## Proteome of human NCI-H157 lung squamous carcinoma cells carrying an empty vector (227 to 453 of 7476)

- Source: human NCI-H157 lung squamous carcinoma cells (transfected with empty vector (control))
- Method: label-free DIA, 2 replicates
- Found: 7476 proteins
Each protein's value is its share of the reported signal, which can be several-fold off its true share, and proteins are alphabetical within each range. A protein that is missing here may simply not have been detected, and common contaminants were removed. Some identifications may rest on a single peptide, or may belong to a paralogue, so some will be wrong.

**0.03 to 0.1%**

| gene name | accession |
| --- | --- |
| ACTR2 | P61160 |
| ACTR3 | P61158 |
| AK2 | P54819 |
| AKR1C2 | P52895 |
| AKR1C3 | P42330 |
| ANP32A | P39687 |
| ANP32B | Q92688 |
| ANXA3 | P12429 |
| ARF4 | P18085 |
| ARHGDIA | P52565 |
| ARPC2 | O15144 |
| ARPC3 | O15145 |
| ATP1A1 | P05023 |
| ATP2A2 | P16615 |
| ATP5PD | O75947 |
| ATPAF2 | Q8N5M1 |
| BLVRB | P30043 |
| BZW1 | Q7L1Q6 |
| C1QBP | Q07021 |
| CALU | O43852 |
| CAND1 | Q86VP6 |
| CAPG | P40121 |
| CAPNS1 | P04632 |
| CAPZA1 | P52907 |
| CAPZB | P47756 |
| CARS1 | P49589 |
| CCPG1 | Q9ULG6 |
| CCT5 | P48643 |
| CCT6A | P40227 |
| CCT8 | P50990 |
| CDC37 | Q16543 |
| CDK1 | P06493 |
| CHMP4B | Q9H444 |
| CKAP4 | Q07065 |
| CLNS1A | P54105 |
| COTL1 | Q14019 |
| COX5B | P10606 |
| CPS1 | P31327 |
| CS | O75390 |
| CSE1L | P55060 |
| CSTB | P04080 |
| CTSD | P07339 |
| CYB5B | O43169 |
| CYCS | P99999 |
| DBI | P07108 |
| DDOST | P39656 |
| DDT | P30046 |
| DDX3X | O00571 |
| DSTN | P60981 |
| EBNA1BP2 | Q99848 |
| EDF1 | O60869 |
| EIF2S1 | P05198 |
| EIF3F | O00303 |
| EIF3H | O15372 |
| EIF4H | Q15056 |
| ELOB | Q15370 |
| EPPK1 | P58107 |
| EPRS1 | P07814 |
| ERH | P84090 |
| ERP29 | P30040 |
| ETF1 | P62495 |
| ETFB | P38117 |
| EWSR1 | Q01844 |
| FABP3 | P05413 |
| FBL | P22087 |
| FDPS | P14324 |
| FH | P07954 |
| FKBP2 | P26885 |
| FLNB | O75369 |
| G6PD | P11413 |
| GDI2 | P50395 |
| GMPS | P49915 |
| GNB2 | P62879 |
| GOT2 | P00505 |
| GPRC5A | Q8NFJ5 |
| GPX1 | P07203 |
| GSTO1 | P78417 |
| H2AZ1 | P0C0S5 |
| HDLBP | Q00341 |
| HINT1 | P49773 |
| HLA-A | P04439 |
| HNRNPF | P52597 |
| HNRNPH1 | P31943 |
| HNRNPH3 | P31942 |
| HNRNPL | P14866 |
| HNRNPM | P52272 |
| HSD17B10 | Q99714 |
| HSPH1 | Q92598 |
| IDH1 | O75874 |
| IL18 | Q14116 |
| ILF2 | Q12905 |
| IPO5 | O00410 |
| IQGAP1 | P46940 |
| KHDRBS1 | Q07666 |
| KPNB1 | Q14974 |
| LAMP1 | P11279 |
| LASP1 | Q14847 |
| LGALS3 | P17931 |
| LMAN2 | Q12907 |
| LRPPRC | P42704 |
| MACROH2A1 | O75367 |
| MAPRE1 | Q15691 |
| MAT2A | P31153 |
| MGST3 | O14880 |
| MYH9 | P35579 |
| MYL9 | P24844 |
| NAMPT | P43490 |
| NAP1L4 | Q99733 |
| NEDD8 | Q15843 |
| NME2 | P22392 |
| NONO | Q15233 |
| NSUN2 | Q08J23 |
| NUDC | Q9Y266 |
| NUP205 | Q92621 |
| NUP93 | Q8N1F7 |
| NUTF2 | P61970 |
| PABPC1 | P11940 |
| PABPC4 | Q13310 |
| PAICS | P22234 |
| PARK7 | Q99497 |
| PARP1 | P09874 |
| PCNA | P12004 |
| PDHA1 | P08559 |
| PDHB | P11177 |
| PDIA6 | Q15084 |
| PGAM1 | P18669 |
| PHB1 | P35232 |
| PHB2 | Q99623 |
| PLP2 | Q04941 |
| PLS3 | P13797 |
| PPP2R1A | P30153 |
| PRDX3 | P30048 |
| PRKCSH | P14314 |
| PRPF19 | Q9UMS4 |
| PSMA1 | P25786 |
| PSMA5 | P28066 |
| PSMA7 | O14818 |
| PSMC2 | P35998 |
| PSMC3 | P17980 |
| PTBP1 | P26599 |
| PTGES | O14684 |
| PTGES3 | Q15185 |
| PTMS | P20962 |
| RAB11B | Q15907 |
| RAB5C | P51148 |
| RARS1 | P54136 |
| RBBP7 | Q16576 |
| RBMX | P38159 |
| RCN1 | Q15293 |
| RNF13 | O43567 |
| RNPEP | Q9H4A4 |
| RPL10 | P27635 |
| RPL15 | P61313 |
| RPL18A | Q02543 |
| RPL24 | P83731 |
| RPL26 | P61254 |
| RPL28 | P46779 |
| RPL29 | P47914 |
| RPL3 | P39023 |
| RPL30 | P62888 |
| RPL31 | P62899 |
| RPL32 | P62910 |
| RPL34 | P49207 |
| RPL35A | P18077 |
| RPL7 | P18124 |
| RPL8 | P62917 |
| RPN1 | P04843 |
| RPS12 | P25398 |
| RPS15 | P62841 |
| RPS15A | P62244 |
| RPS17 | P08708 |
| RPS28 | P62857 |
| RPS5 | P46782 |
| RRM1 | P23921 |
| RTN4 | Q9NQC3 |
| SAFB2 | Q14151 |
| SBDS | Q9Y3A5 |
| SEPTIN9 | Q9UHD8 |
| SERBP1 | Q8NC51 |
| SF3B1 | O75533 |
| SF3B2 | Q13435 |
| SHMT2 | P34897 |
| SKP1 | P63208 |
| SLC16A3 | O15427 |
| SLC1A5 | Q15758 |
| SLC25A3 | Q00325 |
| SLC25A5 | P05141 |
| SLC7A5 | Q01650 |
| SND1 | Q7KZF4 |
| SNRPD2 | P62316 |
| SPTAN1 | Q13813 |
| SQOR | Q9Y6N5 |
| SRI | P30626 |
| SRP9 | P49458 |
| SRRM2 | Q9UQ35 |
| SRSF2 | Q01130 |
| SRSF7 | Q16629 |
| SSR1 | P43307 |
| SSR4 | P51571 |
| SSRP1 | Q08945 |
| ST13 | P50502 |
| STIP1 | P31948 |
| STMN1 | P16949 |
| STMN2 | Q93045 |
| TARS1 | P26639 |
| TBCA | O75347 |
| TCP1 | P17987 |
| TIMM9 | Q9Y5J7 |
| TMA7 | Q9Y2S6 |
| TMCO1 | Q9UM00 |
| TMED10 | P49755 |
| TMEM109 | Q9BVC6 |
| TMPO | P42166 |
| TNPO1 | Q92973 |
| TPD52L2 | O43399 |
| TPM2 | P07951 |
| TPT1 | P13693 |
| TRIM28 | Q13263 |
| UBE2I | P63279 |
| VCL | P18206 |
| VCP | P55072 |
| VPS26A | O75436 |
| WDR1 | O75083 |
| XRCC5 | P13010 |
| XRCC6 | P12956 |
| YWHAG | P61981 |
| ZC3HAV1 | Q7Z2W4 |